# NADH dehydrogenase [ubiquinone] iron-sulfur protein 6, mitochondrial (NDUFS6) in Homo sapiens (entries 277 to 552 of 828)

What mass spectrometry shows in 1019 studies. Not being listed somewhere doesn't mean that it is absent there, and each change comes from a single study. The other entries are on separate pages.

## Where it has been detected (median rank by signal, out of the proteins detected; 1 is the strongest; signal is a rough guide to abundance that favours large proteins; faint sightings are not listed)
- HSB-2 cells | #1600 of 3300 (1 study)
- SF188 cells | #1400 of 2800 (1 study)
- U251 cells | #2000 of 5400 (3 studies, 1200 to 2100)
- iPSC-derived astrocytes (Homo sapiens with JC polyomavirus) | #2400 of 7600 (1 study)
- N/TERT-1 keratinocytes | #2300 of 6900 (1 study)
- HT-29 cells | #2400 of 7500 (5 studies, 570 to 3600)
- pancreatic cancer cells | #2300 of 7000 (2 studies, 1300 to 3300)
- coronary artery smooth muscle cells | #1700 of 3600 (2 studies, 1600 to 1700)
- H292 cells | #1100 of 1700 (1 study)
- LX-2 cells | #2400 of 7300 (2 studies, 2000 to 2700)
- WM-266-4 cells | #1400 of 2500 (1 study)
- SK-N-SH cells (Homo sapiens with Japanese encephalitis virus) | #1600 of 3200 (1 study)
- iPSC-derived macrophages | #1900 of 4500 (4 studies, 1700 to 2000)
- SK-N-SH cells (Homo sapiens with Severe acute respiratory syndrome coronavirus 2) | #1900 of 4600 (1 study)
- induced pluripotent stem cells | #2500 of 7700 (14 studies, middle half 2000 to 3200)
- RPE1 cells | #1700 of 3800 (4 studies, 770 to 2000)
- neuroepithelial stem cells | #1600 of 3200 (1 study)
- SW48 cells | #1600 of 3400 (1 study)
- CD3+ T cells | #1600 of 3100 (1 study)
- A549 cells (Homo sapiens with Influenza A virus) | #2600 of 8600 (3 studies, 2100 to 3200)
- regulatory T cells | #1600 of 3100 (1 study)
- U-87 MG cells | #2400 of 7400 (3 studies, 1500 to 2700)
- HK-2 cells (Homo sapiens with Severe acute respiratory syndrome coronavirus 2) | #1900 of 4300 (1 study)
- SU.86.86 cells | #2500 of 7900 (1 study)
- cardiac endothelial cells | #2600 of 8400 (1 study)
- prostate cancer cells | #2600 of 8400 (2 studies, 2000 to 3200)
- SW620 cells | #2300 of 6700 (4 studies, 1700 to 3500)
- anterior lens capsule | #2100 of 5500 (1 study)
- iPSC-derived cardiac cells | #2400 of 6800 (1 study)
- K562 cells | #2200 of 6200 (17 studies, middle half 1500 to 2900)
- ovarian tumor | #2400 of 7300 (3 studies, 2300 to 2600)
- HUVEC-CS cells | #2200 of 5900 (1 study)
- giant cell tumor of bone cells | #2400 of 7000 (1 study)
- A431 cells | #2200 of 6200 (4 studies, 1400 to 3800)
- bone marrow mesenchymal stem cells | #2400 of 7100 (1 study)
- activated CD4+ T cells | #1700 of 3400 (1 study)
- aortic endothelial cells | #2700 of 8600 (1 study)
- VCaP cells | #2300 of 6300 (2 studies, 820 to 3700)
- MM.1S cells | #2300 of 6400 (6 studies, 1800 to 4300)
- Jurkat cells | #2200 of 5900 (14 studies, middle half 2000 to 2500)
- SW1990 cells | #2400 of 7000 (1 study)
- liver spheroids | #2200 of 5900 (1 study)
- MEL202 R625G-DEG cells | #2600 of 7900 (1 study)
- HEK293T cells | #2200 of 5700 (32 studies, middle half 1600 to 3000)
- NB4 cells | #2000 of 4900 (2 studies, 1800 to 2200)
- H9 embryonic stem cells | #2000 of 4600 (1 study)
- thyroid | #1400 of 2200 (1 study)
- skin fibroblasts | #2000 of 4500 (5 studies, 1400 to 2800)
- granulosa cells | #1900 of 4000 (4 studies, 1300 to 2600)
- THP-1 cells (Homo sapiens with Semliki Forest virus) | #2100 of 4900 (1 study)
- blastocyst | #2200 of 5800 (1 study)
- HMy2.C1R cells | #2600 of 7700 (1 study)
- NLF cells | #1800 of 3600 (1 study)
- memory T cells | #2200 of 5500 (1 study)
- MRC-5 cells | #2300 of 5900 (1 study)
- ECRF24 cells | #1700 of 3300 (1 study)
- acute myeloid leukemia cells | #2000 of 4300 (1 study)
- SUP-T1 cells | #1600 of 2700 (2 studies, 1100 to 2000)
- internal thoracic artery endothelial cells | #1600 of 3000 (1 study)
- HPDE cells | #1500 of 2500 (1 study)
- PeTa cells | #1800 of 3700 (1 study)
- HSC-6 cells | #1700 of 3200 (1 study)
- bronchial epithelial cells (Homo sapiens with Severe acute respiratory syndrome-related coronavirus) | #2200 of 5400 (1 study)
- myospheres | #1500 of 2500 (1 study)
- skin | #2000 of 4300 (4 studies, 1400 to 3200)
- RH36 cells | #2000 of 4300 (1 study)
- prostate | #1500 of 2500 (3 studies, 1200 to 1700)
- Flp-In 293 cells | #2600 of 7700 (1 study)
- hTERT RPE-1 cells | #2600 of 7100 (3 studies, 1600 to 2600)
- SK-N-SH cells (Homo sapiens with West Nile virus) | #1700 of 3200 (1 study)
- A375 cells | #2400 of 6200 (10 studies, middle half 2000 to 3500)
- SNU-C5 cells | #2700 of 8000 (1 study)
- MO3.13 cells | #1300 of 2000 (1 study)
- AC16 cells (Homo sapiens with Severe acute respiratory syndrome coronavirus 2) | #2000 of 4400 (1 study)
- brain microvascular endothelial cells | #2100 of 4900 (5 studies, 1900 to 3300)
- cerebral organoids | #2400 of 6500 (4 studies, 1400 to 3700)
- platelets | #1800 of 3500 (3 studies, 1600 to 2400)
- bone marrow mesenchymal stromal cells | #2300 of 5800 (1 study)
- SNU-C5 cells (Homo sapiens with Escherichia coli) | #2900 of 9100 (1 study)
- iPSC-derived neural cells | #2800 of 8300 (1 study)
- hepatocyte spheroids | #1700 of 3200 (3 studies, 1300 to 2100)
- bronchial epithelial cells (Homo sapiens with Severe acute respiratory syndrome coronavirus 2) | #2200 of 5400 (1 study)
- synovial fibroblasts | #2000 of 4100 (2 studies, 1000 to 2900)
- MM6 cells | #2400 of 5900 (1 study)
- K029A cells | #2500 of 6600 (1 study)
- embryonic stem cells | #2600 of 7200 (5 studies, 950 to 4700)
- OE33 cells | #2100 of 4600 (2 studies, 1300 to 2900)
- SeAx cells | #1800 of 3500 (1 study)
- NT2 cells | #1400 of 2200 (1 study)
- appendix | #1400 of 2000 (1 study)
- dermal microvascular endothelial cells | #2500 of 6500 (1 study)
- bladder cancer cell lines | #2200 of 4900 (1 study)
- A549-ACE2 cells (Homo sapiens with Severe acute respiratory syndrome coronavirus 2) | #2300 of 5400 (2 studies, 1200 to 3400)
- diffuse intrinsic pontine glioma cells | #1900 of 3800 (1 study)
- HUVEC | #2700 of 7500 (4 studies, 1800 to 2900)
- MDA-MB-231 cells | #2200 of 4900 (19 studies, middle half 1700 to 2700)
- cytotrophoblast progenitor cells | #1700 of 2900 (1 study)
- MRC-5 cells (Homo sapiens with Simian adenovirus Y25 with Severe acute respiratory syndrome coronavirus 2) | #2400 of 5900 (1 study)
- glioblastoma cells | #2500 of 6400 (5 studies, 430 to 4100)
- Capan-2 cells | #1900 of 3700 (2 studies, 1500 to 2300)
- EOL-1 cells | #2400 of 5900 (1 study)
- KARPAS-45 cells | #1800 of 3400 (1 study)
- Ishikawa cells | #2000 of 3900 (1 study)
- prostate cancer organoids | #2600 of 7100 (1 study)
- A549 cells (Homo sapiens with Simian adenovirus Y25 with Severe acute respiratory syndrome coronavirus 2) | #2500 of 6400 (1 study)
- KGN cells | #2100 of 4600 (2 studies)
- HEL cells | #2300 of 5500 (1 study)
- lung | #2000 of 3900 (8 studies, middle half 1400 to 2300)
- OCI-AML3 cells | #2100 of 4300 (3 studies, 1100 to 2400)
- GP2d cells | #2500 of 6200 (1 study)
- breast tumor | #2100 of 4600 (3 studies, 1100 to 3900)
- PL45 cells | #1600 of 2500 (1 study)
- THP-1 cells (Homo sapiens with Mycobacterium marinum) | #1800 of 3100 (1 study)
- U937 cells | #2400 of 5800 (5 studies, 2200 to 3300)
- SET-2 cells | #2400 of 5900 (1 study)
- JeKo-1 cells | #2400 of 5500 (1 study)
- lung tumor | #2400 of 5700 (4 studies, 2000 to 2800)
- paraganglioma | #1900 of 3500 (1 study)
- ACHN cells | #1900 of 3400 (1 study)
- thyroid gland | #2000 of 4000 (1 study)
- SK-N-BE(2) cells (Homo sapiens with Human alphaherpesvirus 3) | #2400 of 5600 (1 study)
- blood outgrowth endothelial cells | #2900 of 8300 (1 study)
- T47D cells | #2500 of 5900 (3 studies, 2400 to 3600)
- PC-3 cells | #2700 of 7200 (6 studies, 1700 to 3300)
- A549-ACE2 cells | #2400 of 5400 (2 studies, 1400 to 3300)
- SaOS-2 cells | #2400 of 5400 (2 studies, 1500 to 3200)
- Caki-1 cells | #1900 of 3400 (1 study)
- CD8+ CAR-T cells | #2600 of 6400 (1 study)
- A549 cells (Homo sapiens with Human adenovirus C serotype 5) | #2400 of 5600 (1 study)
- osteosarcoma cells | #2700 of 7100 (1 study)
- Mono-Mac-6 cells | #2500 of 6000 (1 study)
- skeletal muscle myotubes | #1900 of 3400 (2 studies, 1700 to 2100)
- cholangiocytes | #2800 of 7500 (1 study)
- Flp-In T-REx 293 cells | #2900 of 8300 (1 study)
- THP-1 macrophages | #2400 of 5500 (7 studies, 540 to 4000)
- iPSC-derived astrocytes | #2700 of 6800 (4 studies, 1400 to 4400)
- Hs 578T cells | #2500 of 5800 (1 study)
- HPAF-II cells | #1700 of 2700 (3 studies, 1000 to 3000)
- bronchial epithelial cells | #2200 of 4600 (2 studies)
- cardiac fibroblasts | #2000 of 3900 (1 study)
- exocrine pancreas parenchyma | #2500 of 5900 (1 study)
- Calu-3 cells (Homo sapiens with Severe acute respiratory syndrome coronavirus 2) | #2800 of 7400 (3 studies, 1600 to 3900)
- ME-1 cells | #2500 of 5800 (1 study)
- monocytes | #1800 of 3000 (3 studies, 860 to 1900)
- iPSC-derived cardiomyocyte differentiation culture | #2200 of 4400 (1 study)
- infrarenal aorta | #1600 of 2300 (1 study)
- RKO cells | #2700 of 6600 (4 studies, 1600 to 3900)
- HSMM-C3 cells | #2100 of 4100 (1 study)
- LS180 cells | #3400 of 11000 (1 study)
- COR-L24 cells | #3000 of 8500 (1 study)
- T2 cells | #2300 of 4700 (1 study)
- MIA PaCa-2 cells | #2500 of 5700 (8 studies, middle half 2100 to 3100)
- CFPAC-1 cells | #1600 of 2300 (1 study)
- HK-2 cells | #2300 of 4600 (2 studies, 1900 to 2700)
- brown adipocytes | #1900 of 3100 (1 study)
- fibroblasts (Homo sapiens with Human betaherpesvirus 5) | #2800 of 6900 (1 study)
- anus | #1700 of 2600 (1 study)
- P12-ICHIKAWA cells | #1900 of 3300 (1 study)
- Hs 766T cells | #1800 of 2700 (1 study)
- HPNE cells | #2400 of 4900 (1 study)
- UM-UC-3 cells | #2500 of 5200 (1 study)
- temporal cortex | #2400 of 4800 (2 studies, 2000 to 2700)
- fibroblasts | #2900 of 7000 (4 studies, 1400 to 4000)
- RPTEC/TERT1 cells | #2000 of 3300 (2 studies, 1800 to 2200)
- MOLT-4 cells | #2600 of 5600 (2 studies, 2000 to 3200)
- OMM2.3 cells | #2000 of 3300 (1 study)
- germinal vesicle oocytes | #2700 of 6000 (1 study)
- iPSC-derived neurons | #2900 of 6900 (5 studies, 820 to 4000)
- SW480 and SW620 cells | #2100 of 3700 (1 study)
- 1BR3-hTERT cells | #3000 of 7400 (1 study)
- HepAD38 cells | #2300 of 4400 (1 study)
- HMC3 cells | #3100 of 8100 (2 studies, 2100 to 4100)
- DU145 cells | #2700 of 6200 (2 studies, 2100 to 3400)
- HBEC3-KT cells | #2400 of 4600 (1 study)
- pancreatic stroma | #2600 of 5300 (1 study)
- adipose tissue mast cells | #1900 of 3000 (1 study)
- iris | #1800 of 2800 (1 study)
- GAMG cells | #2900 of 7000 (2 studies, 2800 to 3100)
- SKOV3-IP1 cells | #2800 of 6300 (1 study)
- LM3 cells | #2600 of 5300 (1 study)
- SUM159PT cells | #2600 of 5400 (2 studies, 1700 to 3400)
- CCRF-CEM cells | #2100 of 3600 (1 study)
- SW1463 cells | #3300 of 8600 (1 study)
- N/TERT keratinocytes | #2400 of 4700 (1 study)
- osteoblasts | #3000 of 7100 (1 study)
- dental pulp stem cells | #2300 of 4400 (1 study)
- HFFF2 cells | #2900 of 6700 (1 study)
- ileum | #2100 of 3500 (1 study)
- Hep3B2.1-7 cells | #2900 of 6600 (1 study)
- ALL-SIL cells | #2000 of 3300 (1 study)
- Caki-2 cells | #2000 of 3300 (1 study)
- mitral valve | #1900 of 3000 (1 study)
- HFFF-TERT fibroblasts (Homo sapiens with Human betaherpesvirus 5) | #3200 of 7800 (1 study)
- H4 cells | #2600 of 5100 (1 study)
- 22Rv1 cells | #2500 of 5100 (7 studies, 1300 to 3400)
- circulating osteoprogenitor cells | #1900 of 2900 (1 study)
- AML blasts | #2700 of 5800 (2 studies, 2300 to 3100)
- transplanted colon organoids | #2500 of 4700 (1 study)
- monocyte-derived mature dendritic cells (Homo sapiens with Human alphaherpesvirus 1) | #2300 of 3900 (1 study)
- HMEC-1 cells | #2100 of 3300 (1 study)
- enteroids | #2900 of 6300 (1 study)
- skin mast cells | #2000 of 2900 (1 study)
- SK-MEL-239 cells | #2500 of 4700 (1 study)
- limbal epithelial stem cells | #2300 of 4100 (1 study)
- NCI-H2030 cells | #2700 of 5600 (2 studies)
- femoral artery | #2200 of 3600 (1 study)
- IMR-32 cells | #2100 of 3200 (1 study)
- neural progenitor cells | #3100 of 7300 (3 studies, 1000 to 3600)
- meibomian gland carcinoma cells | #2200 of 3800 (1 study)
- LS174T cells | #2500 of 4700 (2 studies, 1600 to 3500)
- AsPC-1 cells | #2500 of 4600 (2 studies, 1400 to 3600)
- brainstem | #2300 of 4000 (1 study)
- HAP1 cells | #3100 of 7100 (8 studies, middle half 1900 to 3700)
- SH-SY5Y cells | #3200 of 7500 (11 studies, middle half 2000 to 3600)
- KM12 cells | #3000 of 6700 (1 study)
- PSN1 cells | #3500 of 8900 (1 study)
- monocytes (Homo sapiens with Zika virus) | #2000 of 2800 (1 study)
- monocyte-derived mature dendritic cells (Homo sapiens with Human alphaherpesvirus 2) | #2300 of 3900 (1 study)
- HPAC cells | #2400 of 4300 (2 studies, 1500 to 3300)
- colon cancer cells | #2900 of 6100 (1 study)
- A-498 cells | #2700 of 5300 (2 studies, 1900 to 3500)
- endothelial cells | #2500 of 4300 (1 study)
- cervical squamous cell carcinoma cells | #3000 of 6300 (1 study)
- T24 cells | #2800 of 5700 (3 studies, 1200 to 4100)
- subcutaneous adipose tissue | #2600 of 4800 (2 studies, 2400 to 2800)
- BE(2)-C cells | #2800 of 5400 (2 studies, 1800 to 3700)
- synovial membrane | #3100 of 7000 (1 study)
- fibroblasts (Homo sapiens with human cytomegalovirus) | #3100 of 6600 (1 study)
- OKF6/TERT1 cells | #2400 of 4100 (1 study)
- H1299 cells | #3300 of 7500 (2 studies, 2700 to 3900)
- vertebra | #2900 of 5700 (1 study)
- Panc-1 cells | #3000 of 6200 (6 studies, 1300 to 3500)
- SW480 cells | #3300 of 7400 (6 studies, 2000 to 4800)
- craniopharyngioma | #2300 of 3600 (1 study)
- tonsil | #2300 of 3600 (2 studies, 1400 to 3200)
- iPS cells | #3100 of 6700 (2 studies, 2100 to 4100)
- cancer-associated fibroblasts | #3100 of 6700 (2 studies, 3100 to 3200)
- peripheral blood leukocytes | #2400 of 4100 (1 study)
- rectal cancer | #2400 of 4000 (1 study)
- intestinal epithelial cell monolayers | #2800 of 5500 (1 study)
- OE19 cells | #2200 of 3200 (1 study)
- oral squamous cell carcinoma | #2600 of 4600 (1 study)
- metastatic pancreatic ductal adenocarcinoma tumor | #3200 of 7000 (1 study)
- U2OS cells | #3100 of 6500 (14 studies, middle half 2400 to 3300)
- NCI-H292 cells | #3000 of 6000 (1 study)
- SCC-25 cells | #2200 of 3300 (1 study)
- MOLT-16 cells | #2300 of 3400 (1 study)
- lymphoma cell lines | #3700 of 9100 (1 study)
- melanoma | #3000 of 6100 (2 studies, 3000 to 3100)
- C-28/I2 cells | #2400 of 3800 (1 study)
- breast | #3000 of 5900 (3 studies, 1400 to 4100)
- iPSC-derived myoblasts | #3000 of 5700 (1 study)
- H226 cells | #2200 of 3100 (1 study)
- BJ-5ta cells | #3100 of 6400 (1 study)
- skull | #2800 of 5100 (1 study)
- C3A cells | #2300 of 3400 (1 study)
- OCI-Ly1 cells | #3500 of 7900 (1 study)
- MEG-01 cells | #3400 of 7300 (2 studies, 2900 to 3900)
- monocyte-derived mature dendritic cells | #2500 of 3900 (1 study)
- pelvis | #2900 of 5400 (1 study)
- mature monocyte-derived dendritic cells | #2500 of 3800 (1 study)
- luminal progenitor cells | #3100 of 5800 (1 study)
- PEER cells | #2300 of 3400 (1 study)
- mature monocyte-derived dendritic cells (Homo sapiens with human herpesvirus 2) | #2500 of 3800 (1 study)
- nasal mucosa | #2500 of 4000 (1 study)
- SK-MEL-2 cells | #3300 of 6600 (1 study)
- 2-cell embryo | #3100 of 6100 (1 study)
- urinary bladder | #2700 of 4600 (1 study)
- H441 cells | #3500 of 7600 (3 studies, 1200 to 3600)
- HFFF2 cells (Homo sapiens with Human betaherpesvirus 5) | #3400 of 6800 (1 study)
- liver metastasis | #3400 of 7000 (1 study)
- mature monocyte-derived dendritic cells (Homo sapiens with human herpesvirus 1) | #2500 of 3800 (1 study)
- MDA-MB-468 cells | #3800 of 8800 (2 studies, 3400 to 4200)
- H4 neuroglioma cells | #2400 of 3500 (1 study)
- AML cells | #3100 of 5800 (4 studies, 800 to 3700)
- RCC4 cells | #3300 of 6300 (1 study)